## Compounds identified in dry green tea leaves (Camellia sinensis)

Green tea is made from Camellia sinensis leaves that are heated soon after picking to inactivate oxidative enzymes, which preserves their catechins. Dry, unbrewed green tea leaves were extracted in ethanol and analysed by reversed-phase LC-MS/MS in positive ion mode. Compounds were named by spectral library matching, with brands pooled.

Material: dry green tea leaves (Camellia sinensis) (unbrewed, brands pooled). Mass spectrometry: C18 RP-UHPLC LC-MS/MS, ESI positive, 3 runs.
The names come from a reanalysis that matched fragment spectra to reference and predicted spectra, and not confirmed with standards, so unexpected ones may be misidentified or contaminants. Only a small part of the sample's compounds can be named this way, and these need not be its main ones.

Afzelechin: identified in 3 of 3 runs; Theobromine: identified in 3 of 3 runs; Tryptophan: identified in 3 of 3 runs; Epigallocatechin: identified in 2 of 3 runs.

Theobromine, tryptophan and the flavan-3-ols afzelechin and epigallocatechin are matched. Catechins are the dominant polyphenols of unoxidized green tea leaves.